**At1g72170 – MICOS complex subunit Mic10, Arabidopsis thaliana [AT1G72170]**

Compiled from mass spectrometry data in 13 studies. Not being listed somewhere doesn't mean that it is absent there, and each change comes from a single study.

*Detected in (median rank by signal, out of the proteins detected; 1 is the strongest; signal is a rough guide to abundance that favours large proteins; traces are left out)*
cell suspension culture | no. 1500 of 4800 (1 study)
cultured cells | no. 1500 of 4700 (2 studies, 890 to 2200)
leaf | no. 1500 of 3000 (3 studies, 1300 to 1600)
whole plant | no. 2100 of 4600 (3 studies, 2100 to 4000)
rosette | no. 2800 of 4600 (2 studies, 2200 to 3400)

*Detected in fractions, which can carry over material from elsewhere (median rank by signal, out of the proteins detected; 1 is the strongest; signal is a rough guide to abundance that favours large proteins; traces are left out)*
root, plasma membrane | no. 760 of 4800 (1 study)
shoot, thylakoids | no. 770 of 2600 (1 study)